**Bacteroides thetaiotaomicron BT_0727 (Clostripain-related protein)**

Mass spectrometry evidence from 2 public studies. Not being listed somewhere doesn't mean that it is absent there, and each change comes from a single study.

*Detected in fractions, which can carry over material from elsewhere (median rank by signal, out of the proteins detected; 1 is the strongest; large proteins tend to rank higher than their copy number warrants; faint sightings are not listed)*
* cultured cells, outer membrane vesicles  rank 210 of 760 (1 study)

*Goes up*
* outer membrane vesicles from cultures of Bacteroides thetaiotaomicron VPI-5482 | glucose-6-phosphate dehydrogenase (BT1221) deletion vs wild type | 2.4x (n=5)
* whole cells of Bacteroides thetaiotaomicron VPI-5482 | BT1221 (G6PDH) deletion vs wild type | 3.3x (n=6)
* whole cells of Bacteroides thetaiotaomicron VPI-5482 | rokA (glucokinase) deletion vs wild type | 3.3x (n=5)

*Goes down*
* whole cells of Bacteroides thetaiotaomicron VPI-5482 | ppGpp0 in rokA deletion vs rokA deletion alone | 2x (n=5)